**Soluble protein extract of hind limb muscle from 18-day chicken embryos [1-349 of 1047]**

Hind limb muscle was dissected from a chicken embryo on day 18 of incubation, with skin and bone removed. It was homogenized in water and centrifuged at low speed, and the supernatant was kept as an extract. This extract was being tested as a culture supplement that promotes differentiation and spontaneous contraction of embryonic muscle precursor cells. Because the tissue was extracted in water, the list reflects soluble proteins rather than the full muscle proteome.

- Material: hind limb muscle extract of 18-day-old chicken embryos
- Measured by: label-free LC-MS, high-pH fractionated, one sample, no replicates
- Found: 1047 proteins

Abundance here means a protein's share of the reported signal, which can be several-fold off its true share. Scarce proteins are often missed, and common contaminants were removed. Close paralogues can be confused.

Gene,Protein id,Name,Amount (%)
ACTG1,Q5ZMQ2,"Actin, cytoplasmic 2",4.4
APOA1,P08250,Apolipoprotein A-I,3.1
HBAA,P01994,Hemoglobin subunit alpha-A,2.2
ALB,P19121,Albumin,2.2
CKM,P00565,Creatine kinase M-type,2
GAPDH,P00356,Glyceraldehyde-3-phosphate dehydrogenase,1.8
HBAD,P02001,Hemoglobin subunit alpha-D,1.7
PPIA,D0EKR3,Peptidyl-prolyl cis-trans isomerase,1.5
ATP5F1B,Q5ZLC5,"ATP synthase F(1) complex catalytic subunit beta, mitochondrial",1.4
H2B-VIII/H2B-V/H2B-I/…,Q9PSW9,Histone H2B 8,1.4
ENO1,A0A1L1RRN7,Alpha-enolase,1.4
VIM,P09654,Vimentin,1.3
TUBA1A,P02552,Tubulin alpha-1A chain,1.3
HSPA8,O73885,Heat shock cognate 71 kDa protein,1.2
AFP,P84407,Alpha-fetoprotein,1.2
HSPD1,Q5ZL72,"60 kDa heat shock protein, mitochondrial",1.1
PGAM1,Q5ZLN1,Phosphoglycerate mutase 1,0.96
MARCKS,P16527,Myristoylated alanine-rich C-kinase substrate,0.91
ALDOC,R4GM10,Fructose-bisphosphate aldolase,0.9
NME2,O57535,Nucleoside diphosphate kinase,0.9
NES,H9L3P0,Uncharacterized protein,0.88
PDIA3,Q8JG64,Protein disulfide-isomerase A3,0.87
P09244,P09244,Tubulin beta-7 chain,0.84
EEF1A,Q90835,Elongation factor 1-alpha 1,0.76
TMSB4X,R4GF71,Thymosin beta,0.75
A0A1D5PN54,A0A1D5PN54,ATP synthase subunit alpha,0.72
EEF2,Q90705,Elongation factor 2,0.68
YWHAE,Q5ZMT0,14-3-3 protein epsilon,0.63
HSPA5,Q90593,Endoplasmic reticulum chaperone BiP,0.62
CFL2,P21566,Cofilin-2,0.58
P4HB,P09102,Protein disulfide-isomerase,0.57
DES,P02542,Desmin,0.56
RPL11,A0A1D5P3B1,Uncharacterized protein,0.56
HSP90B1,P08110,Endoplasmin,0.55
YWHAZ,Q5ZKC9,14-3-3 protein zeta,0.54
STMN1,P31395,Stathmin,0.53
RPL13,P41125,Large ribosomal subunit protein eL13,0.51
HSPA9,Q5ZM98,"Stress-70 protein, mitochondrial",0.51
HSPB1,Q00649,Heat shock protein beta-1,0.51
PRDX1,P0CB50,Peroxiredoxin-1,0.49
HADHA,A0A1L1RK25,Uncharacterized protein,0.49
RPS3A,A0A1D5PY92,40S ribosomal protein S3a,0.47
vcp,Q5ZMU9,Valosin containing protein,0.47
HSP90AA1,P11501,Heat shock protein HSP 90-alpha,0.46
TPM3,Q5ZLJ7,Uncharacterized protein,0.46
TPI1,P00940,Triosephosphate isomerase,0.45
SPTAN1,P07751,"Spectrin alpha chain, non-erythrocytic 1",0.41
YWHAQ,Q5ZMD1,14-3-3 protein theta,0.4
ATP5H,E1C658,"ATP synthase subunit d, mitochondrial",0.39
H2A-IX,P02263,Histone H2A-IV,0.38
RPS7,F1NN16,40S ribosomal protein S7,0.38
ACTN2,P20111,Alpha-actinin-2,0.38
RPSA,P50890,Small ribosomal subunit protein uS2,0.38
ACTA1/ACTC1/ACTG2/…,P68139,"Actin, alpha skeletal muscle",0.37
AHCY,A0A1D5PPA8,Adenosylhomocysteinase,0.37
ALDOB,P07341,Fructose-bisphosphate aldolase B,0.37
MYH1C,A0A1D5P525,Uncharacterized protein,0.35
ANXA6,Q6B344,Annexin,0.35
IDH2,A0A1D5P8I7,Isocitrate dehydrogenase,0.34
NPM1,P16039,Nucleophosmin,0.34
RPS20,F1NH93,Uncharacterized protein,0.33
PRDX6,Q5ZJF4,Peroxiredoxin-6,0.33
TLN1,P54939,Talin-1,0.32
RPS14,Q5ZHW8,Uncharacterized protein,0.3
YWHAG,Q5F3W6,14-3-3 protein gamma,0.3
RPS28,F1NTT2,Uncharacterized protein,0.29
A0A1D5P5W4,A0A1D5P5W4,Uncharacterized protein,0.29
FH,Q5ZLD1,Uncharacterized protein,0.29
RPS16,R4GGJ0,Ribosomal protein S16,0.29
CCT2,Q5F424,Chaperonin containing TCP1 subunit 2,0.29
NCL,P15771,Nucleolin,0.28
TF,P02789,Ovotransferrin,0.28
PKM,F1NW43,Pyruvate kinase,0.27
RPL8,F1NIX0,Ribosomal protein L8,0.27
DPYSL2,Q90635,Dihydropyrimidinase-related protein 2,0.27
RPS21,E1BSJ2,40S ribosomal protein S21,0.26
POSTN,F1P4N9,Uncharacterized protein,0.26
CCT6,Q5ZJ54,T-complex protein 1 subunit zeta,0.26
apoAIV,O93601,Apolipoprotein AIV,0.26
PGK,P51903,Phosphoglycerate kinase,0.26
ATIC,P31335,Bifunctional purine biosynthesis protein ATIC,0.25
RPS6,P47838,Small ribosomal subunit protein eS6,0.25
FKBP12,Q90ZG0,Peptidylprolyl isomerase,0.24
ACTN4,Q90734,Alpha-actinin-4,0.24
RPL31,A0A1L1RT94,Ribosomal protein L31,0.23
MDH2,E1BVT3,Malate dehydrogenase,0.23
ARHGDIA,F1P3P3,Uncharacterized protein,0.22
EEF1D,A0A1D5PPL7,Uncharacterized protein,0.22
ETFA,A0A1D5PC99,Uncharacterized protein,0.22
RPL32,E1BVB1,Uncharacterized protein,0.22
HSP70,P08106,Heat shock 70 kDa protein,0.22
EIF4A2,Q8JFP1,Eukaryotic initiation factor 4A-II,0.22
LDHB,P00337,L-lactate dehydrogenase B chain,0.21
ERH,F1NHW3,Enhancer of rudimentary homolog,0.21
ACAT1,E1C0Q5,Uncharacterized protein,0.21
BLMH,P87362,Bleomycin hydrolase,0.21
RPL23A,E1BS06,Uncharacterized protein,0.21
HNRNPA3,A0A1D5PXH1,Heterogeneous nuclear ribonucleoprotein A3,0.21
YWHAB,Q5ZLQ6,14-3-3 protein beta/alpha,0.21
HNRNPA2B1,Q5ZME1,Heterogeneous nuclear ribonucleoprotein A2/B1,0.21
PDIA4,A0A1D5PWP7,Protein disulfide-isomerase A4,0.2
ACO2,Q5ZMW1,"Aconitate hydratase, mitochondrial",0.2
RPS8,F1NB02,40S ribosomal protein S8,0.2
YWHAH,Q5ZKJ2,Tyrosine 3-monooxygenase/tryptophan 5-monooxygenase activation protein eta,0.19
GDI2,F1NCZ2,Rab GDP dissociation inhibitor,0.19
RPL7,Q5ZJ56,Large ribosomal subunit protein uL30,0.19
tcp-1,Q9I8D6,T-complex protein 1 subunit delta,0.19
RPL35,Q98TF7,Large ribosomal subunit protein uL29,0.19
DBI,Q9PRL8,Acyl-CoA-binding protein,0.19
RPS12,P84175,Small ribosomal subunit protein eS12,0.19
APOC3,A0A1D5PK48,Uncharacterized protein,0.18
STIP1,A0A1D5P4K6,Uncharacterized protein,0.18
ADH5,F1NI89,S-(hydroxymethyl)glutathione dehydrogenase,0.18
HBE,P02128,Hemoglobin subunit epsilon,0.18
HNRNPA1,Q5ZLB3,Uncharacterized protein,0.18
VCL,P12003,Vinculin,0.18
RPL28,Q5F346,Ribosomal protein L28,0.18
MSN,A0A1D5PKC8,Uncharacterized protein,0.18
SERPINH1,P13731,Serpin H1,0.18
A0A1D5PQR2,A0A1D5PQR2,Uncharacterized protein,0.17
ogchi,Q8JIG5,Alpha-1-acid glycoprotein,0.17
CALM,P62149,Calmodulin,0.17
CCT8,F1NEF2,T-complex protein 1 subunit theta,0.17
ACADL,F1NC38,Uncharacterized protein,0.17
CCT3,A0A1D5P2D9,T-complex protein 1 subunit gamma,0.17
BIN1,F1NZ04,Uncharacterized protein,0.17
GOT1,P00504,"Aspartate aminotransferase, cytoplasmic",0.17
RPL12,E1BTG1,Uncharacterized protein,0.17
RAN,P42558,GTP-binding nuclear protein Ran,0.17
ALDH9A1,A0A1L1RQM3,Uncharacterized protein,0.17
HNRNPK,A0A1D5PSI3,Heterogeneous nuclear ribonucleoprotein K,0.17
ANXA2,P17785,Annexin A2,0.17
CALR,A0A1D5P0U5,Uncharacterized protein,0.16
ADSL,P21265,Adenylosuccinate lyase,0.16
PSMA1,O42265,Proteasome subunit alpha type-1,0.16
COL14A1,P32018,Collagen alpha-1(XIV) chain,0.16
LOC107049719,A0A1L1RUE7,Proteasome subunit beta,0.16
PEBP1,E1C6C1,Uncharacterized protein,0.16
GNMT,A0A1D5P8W3,Glycine N-methyltransferase,0.16
HNRNPH3,Q5F3D2,Heterogeneous nuclear ribonucleoprotein H3,0.16
RRBP1,F1P0K1,Uncharacterized protein,0.16
SPTBN1,A0A1D5PJY1,Spectrin beta chain,0.15
BTF3L4,Q5ZJG3,Transcription factor BTF3 homolog 4,0.15
TCP1,Q5ZMG9,T-complex 1,0.15
HSPE1,O42283,Heat shock protein 10,0.15
RPL24,E1C8F7,Uncharacterized protein,0.15
PPID,E1BXG9,Uncharacterized protein,0.15
P4HA1,A0A1L1RZR1,Prolyl 4-hydroxylase subunit alpha-1,0.15
TUBB2A,P32882,Tubulin beta-2 chain,0.14
RPL4,Q5ZII1,Uncharacterized protein,0.14
EPRS,F1P179,Uncharacterized protein,0.14
CASQ2,P19204,Calsequestrin-2,0.14
CAT,A0A1D5PPU9,Catalase,0.13
KPNB1,A0A1D5P1W7,Uncharacterized protein,0.13
IDH1,F1NPG2,Isocitrate dehydrogenase,0.13
RPS19,A0A1D5PDV6,Uncharacterized protein,0.13
PDIA6,F1NK96,Uncharacterized protein,0.13
UQCRC2,F1P582,Ubiquinol-cytochrome c reductase core protein 2,0.13
cRPS11,Q98TH5,Ribosomal protein S11,0.13
RPL6,Q8UWG7,60S ribosomal protein L6,0.13
F1NGF6,F1NGF6,Uncharacterized protein,0.13
RPL22,Q98TF8,Large ribosomal subunit protein eL22,0.13
ATP5J,E1C4V1,"ATP synthase-coupling factor 6, mitochondrial",0.13
RPL26,P47832,Large ribosomal subunit protein uL24,0.13
SEPTIN2,Q5ZMH1,Septin-2,0.13
MAT1A,E1C735,S-adenosylmethionine synthase,0.13
MDH1,Q5ZME2,"Malate dehydrogenase, cytoplasmic",0.12
COX5A,E1C043,Uncharacterized protein,0.12
CG-1B,P07583,Beta-galactoside-binding lectin,0.12
LMNB2,P14732,Lamin-B2,0.12
LRPPRC,F1NGU3,Uncharacterized protein,0.12
TKT,F1P1A5,Uncharacterized protein,0.12
KHSRP,Q8UVD9,Far upstream element-binding protein 2,0.12
PARK7,Q8UW59,Protein/nucleic acid deglycase DJ-1,0.12
HNRNPH2,A0A1D5PU56,Uncharacterized protein,0.11
RPS3,F1NPA9,Uncharacterized protein,0.11
YBX1,Q06066,Y-box-binding protein 1,0.11
DYNLRB1L,A0A1D5PH14,Dynein light chain roadblock,0.11
AKAP12,A0A1D5NTE0,Uncharacterized protein,0.11
RPS26,Q5ZM66,40S ribosomal protein S26,0.11
BASP1,P23614,Brain acid soluble protein 1 homolog,0.11
PACSIN3,Q1G1I6,PACSIN 3,0.11
EEF1B,Q9YGQ1,Elongation factor 1-beta,0.11
HBB,P02112,Hemoglobin subunit beta,0.11
CCT5,Q5F411,T-complex protein 1 subunit epsilon,0.11
RPL10A,F6SU35,Ribosomal protein,0.11
HIST1H111R,P08288,Histone H1.11R,0.11
AKR1B10L1,F1NT57,Uncharacterized protein,0.11
CLTC,F1NW23,Clathrin heavy chain,0.11
COPB1,Q5ZIA5,Coatomer subunit beta,0.11
RPL21,R4GIQ2,Ribosomal protein L21,0.11
RPL7A,P32429,Large ribosomal subunit protein eL8,0.1
FREM2,A0A1D5PEU2,Uncharacterized protein,0.1
DYNC1H1,F1NKL4,Uncharacterized protein,0.1
COX4I1,Q5ZJV5,Cytochrome c oxidase subunit 4I1,0.1
FKBP25,Q90ZK7,Peptidylprolyl isomerase,0.1
PFN2,Q5ZL50,Profilin,0.1
P09206,P09206,Tubulin beta-3 chain,0.099
GPI,F1NIJ6,Glucose-6-phosphate isomerase,0.099
F1P360,F1P360,Cytoskeleton associated protein 4,0.099
EIF3A,E1BSS3,Eukaryotic translation initiation factor 3 subunit A,0.099
DDX17,A0A1D5PD32,Uncharacterized protein,0.098
KARS,F1NE72,Lysine--tRNA ligase,0.098
RPL35A,A0A1D5NYM9,Uncharacterized protein,0.098
RPS25,A0A1L1RR89,Uncharacterized protein,0.097
FAU,A0A1L1RWQ5,40S ribosomal protein S30,0.097
ACAA2,A0A1D5PL36,Uncharacterized protein,0.096
RPS15,P62846,Small ribosomal subunit protein uS19,0.095
ALDH7A1,E1C4W4,Uncharacterized protein,0.094
PABPC1,A0A1D5NYB2,Polyadenylate-binding protein,0.093
SMTNL2,A0A1D5PRI5,Uncharacterized protein,0.093
COL1A1,P02457,Collagen alpha-1(I) chain,0.093
UQCRC1,A0A1L1RXG9,Ubiquinol-cytochrome c reductase core protein 1,0.09
LOC770025,A0A1D5PR40,Large ribosomal subunit protein uL22,0.09
GSN,O93510,Gelsolin,0.089
PA2G4,A0A1D5P7C6,Uncharacterized protein,0.089
PSMD6,F1N903,Uncharacterized protein,0.088
FLNB,A0A1D5NYG3,Uncharacterized protein,0.088
PTBP1,A0A1L1S0D8,Uncharacterized protein,0.088
PTMA,A0A1D5PPP9,Uncharacterized protein,0.088
HNRNPR,A0A1D5P954,Uncharacterized protein,0.088
JPT2,F1P0P0,HN1-like protein,0.086
PPA1,F1NT28,Uncharacterized protein,0.085
RPL5,P22451,Large ribosomal subunit protein uL18,0.085
RPL15,P51417,Large ribosomal subunit protein eL15,0.085
TUBB4B,F1NYB1,Tubulin beta chain,0.084
A0A1D5PDK5,A0A1D5PDK5,Transgelin 2,0.084
PLIN4,A0A1D5P6V5,Perilipin,0.084
STRAP,Q5ZL33,Serine-threonine kinase receptor-associated protein,0.084
NAP1L4,F1P1B7,Uncharacterized protein,0.083
PDHB,A0A1D5P1U2,Uncharacterized protein,0.083
DPYSL3,F1NS48,Uncharacterized protein,0.082
MPST,A0A1D5PKN8,Sulfurtransferase,0.081
A0A1D5NTC3,A0A1D5NTC3,Microtubule-associated protein,0.081
DDX39B,Q5ZHZ0,Spliceosome RNA helicase DDX39B,0.08
DCTN2,Q9PTG6,Dynactin subunit 2,0.08
ATP1A3/ATP1A1,P24798,Sodium/potassium-transporting ATPase subunit alpha-3,0.079
PRDX3,A0A1D5PBY3,Uncharacterized protein,0.079
FSCN1,A0A1D6UPS2,Uncharacterized protein,0.079
HDGF,A0A1D5PAE4,Uncharacterized protein,0.078
SDHA,Q9YHT1,"Succinate dehydrogenase [ubiquinone] flavoprotein subunit, mitochondrial",0.078
CAP2,E1BZ03,Adenylyl cyclase-associated protein,0.078
SULT,F1NPD1,Sulfotransferase,0.077
HNRNPU,F1NSP8,Uncharacterized protein,0.077
GART,A0A547,Trifunctional purine biosynthetic protein adenosine-3,0.076
RPL3,Q5ZJZ2,Ribosomal protein L3,0.076
PPIB,P24367,Peptidyl-prolyl cis-trans isomerase B,0.075
RPL27A,A0A1D5PSU0,Uncharacterized protein,0.075
OGDH,Q5ZJA7,Uncharacterized protein,0.075
PSMA5,Q5ZJX9,Proteasome subunit alpha type,0.074
TUFM,P84172,"Elongation factor Tu, mitochondrial",0.074
OTUB1,A0A1D5NTA0,Ubiquitin thioesterase,0.073
RPL37A,P32046,Large ribosomal subunit protein eL43,0.073
OXCT1,F1N9Z7,Succinyl-CoA:3-ketoacid-coenzyme A transferase,0.073
PSMC3,Q5ZIT7,"Proteasome 26S subunit, ATPase 3",0.073
NACA,A0A1L1RNL6,Uncharacterized protein,0.072
SFPQ,A0A1D5P8I3,Uncharacterized protein,0.072
LUM,P51890,Lumican,0.072
CNDP2,F1P463,Uncharacterized protein,0.071
RPS23,F1NDC2,Uncharacterized protein,0.071
RPL30,P67883,Large ribosomal subunit protein eL30,0.071
LOC424401,A0A1D5PZ95,Uncharacterized protein,0.071
FUBP1,A0A1D5P0R0,Uncharacterized protein,0.071
ATP5O,A0A1D5P810,Uncharacterized protein,0.07
CCT7,Q5ZJK8,T-complex protein 1 subunit eta,0.069
TPM4,A0A1D5P713,Uncharacterized protein,0.067
P02604,P02604,"Myosin light chain 1, skeletal muscle isoform",0.067
NID2,F1NDL4,Uncharacterized protein,0.067
NUDT5,A0A1D5P9Y2,ADP-sugar pyrophosphatase,0.066
PCNA,Q9DEA3,Proliferating cell nuclear antigen,0.066
RAB1B,A0A1D5PE33,Uncharacterized protein,0.066
USP5,E1C8W4,Ubiquitin carboxyl-terminal hydrolase,0.066
RACK1,P63247,Small ribosomal subunit protein RACK1,0.066
SEPT7,A0A1D5P7K7,Uncharacterized protein,0.066
RPLP1,P18660,Large ribosomal subunit protein P1,0.066
SERPINB14B,P01014,Ovalbumin-related protein Y,0.066
MYH9,A0A1D5PM19,Myosin-9,0.065
HMGN2,P12902,Non-histone chromosomal protein HMG-14A,0.065
CAPZA2,P28497,F-actin-capping protein subunit alpha-2,0.065
ATP5L,F1NIL3,ATP synthase subunit g,0.064
ACLY,A0A1D5PSE5,ATP-citrate synthase,0.064
PGLS,Q5ZJY1,Uncharacterized protein,0.064
AK2,F1NJ73,Uncharacterized protein,0.062
SPIA4,E1BS56,Uncharacterized protein,0.062
PHB1,P84173,Prohibitin 1,0.062
EEF1A2,F1N9H4,Elongation factor 1-alpha,0.061
P19753,P19753,"Parvalbumin, thymic",0.061
APOB,F1NV02,Apolipoprotein B,0.061
Xirp1,Q91957,Xin actin-binding repeat-containing protein 1,0.061
ALDH2,E1BT93,Uncharacterized protein,0.061
PSMA6,F1NEQ6,Proteasome subunit alpha type,0.061
FABP3,F1NUQ3,Heart fatty acid binding protein,0.06
HSP90AB1,A0A1D5PHC5,Heat shock cognate protein HSP 90-beta,0.06
MATR3,Q8UWC5,Uncharacterized protein,0.06
ECI1,A0A1D5PU43,Uncharacterized protein,0.06
HNRNPM,F7B5K7,Uncharacterized protein,0.06
HBZ,P02007,Hemoglobin subunit pi,0.06
RPL10L1,A0A1D5PD44,Uncharacterized protein,0.06
ATP2A2,Q03669,Sarcoplasmic/endoplasmic reticulum calcium ATPase 2,0.059
UBE2N,A0A1D5PNL3,Uncharacterized protein,0.059
ALDH1L2,F1P130,10-formyltetrahydrofolate dehydrogenase,0.059
VTG2,P02845,Vitellogenin-2,0.059
MTHFD1,F1NMC3,Uncharacterized protein,0.058
MYOM1,F1N9Z6,Uncharacterized protein,0.057
SEPT9,Q5F3T2,Septin 9,0.057
UCHL3,A0A1L1RXA3,Ubiquitin carboxyl-terminal hydrolase,0.057
ATP5F1,F1NSC1,Uncharacterized protein,0.057
PHPT1,A0A1L1RNL1,Uncharacterized protein,0.057
ARHGDIB,F1NLT8,Rho GDP dissociation inhibitor beta,0.056
S100A11,P24479,Protein S100-A11,0.055
PSMD2,E1BX02,26S proteasome non-ATPase regulatory subunit 2,0.055
E1BTT4,E1BTT4,Hydroxyacyl-CoA dehydrogenase trifunctional multienzyme complex subunit beta,0.055
ATP5C1,H9KZF8,ATP synthase subunit gamma,0.054
FKBP10,R4GH26,Peptidylprolyl isomerase,0.054
NDUFB8,F6RNP5,Uncharacterized protein,0.053
RPLP0,P47826,Large ribosomal subunit protein uL10,0.053
RPL14,A0A1D5PSZ9,Uncharacterized protein,0.053
DER,Q8JIS3,D-erythrulose reductase,0.053
CIRBP,Q5ZLU8,Uncharacterized protein,0.052
AARS,F1P5J5,Alanine--tRNA ligase,0.052
NDUFS1,F1NXN8,Uncharacterized protein,0.052
ALAD,F1NN49,Delta-aminolevulinic acid dehydratase,0.052
DYNC1I2,F1P3C8,Uncharacterized protein,0.052
IGF2BP3,Q5ZLP8,Insulin-like growth factor 2 mRNA-binding protein 3,0.052
PSMC2,Q5ZMB8,"Proteasome 26S subunit, ATPase 2",0.052
NID1,A0A1D5PJ08,Uncharacterized protein,0.052
CLIC4,A0A1L1RWU2,Uncharacterized protein,0.051
RPL34,A0A1D5NTR6,Ribosomal protein L34,0.051
GARS,Q5ZHR4,Glycyl-tRNA synthetase,0.051
PSMD4,R4GLK3,Uncharacterized protein,0.05
PIN1,A0A1D5PZU7,Peptidyl-prolyl cis-trans isomerase,0.05
ANXA5,P17153,Annexin A5,0.05
PSMA7,O13268,Proteasome subunit alpha type-7,0.05
FABP4,A0A1D5NYF3,Uncharacterized protein,0.049
H3-IX/H3-I,P84247,Histone H3.3,0.049
SERPINB14,P01012,Ovalbumin,0.049
HSD17B10,A0A1D5PI87,Uncharacterized protein,0.049
TIMM8A,F1NIC5,Uncharacterized protein,0.049
C1H21ORF33,F1NT93,Uncharacterized protein,0.048
ESD,A0A1L1RWZ4,S-formylglutathione hydrolase,0.048
ETFDH,F1NY29,Uncharacterized protein,0.048
MYH1B,A0A1D5NVW6,Myosin-1B,0.048
PDAP1,A0A1D5PS70,Uncharacterized protein,0.048
CAD,E1BTX8,Uncharacterized protein,0.047
LOC107048987,A0A1D5P5L5,Methyltransferase type 11 domain-containing protein,0.047
UGDH,Q5F3T9,UDP-glucose 6-dehydrogenase,0.047
GRPEL1,Q5ZHV6,GrpE protein homolog,0.047
ST13,Q5ZLF0,Hsc70-interacting protein,0.047
CANX,A0A1D5PF08,Uncharacterized protein,0.047

Muscle-type creatine kinase, desmin and cofilin-2 mark the tissue as skeletal muscle, alongside glycolytic enzymes and chaperones. Nestin, vimentin, stathmin and MARCKS point to developing tissue. Hemoglobin, albumin, apolipoprotein A-I and alpha-fetoprotein rank high, so blood and embryonic plasma make up a visible part of the extract.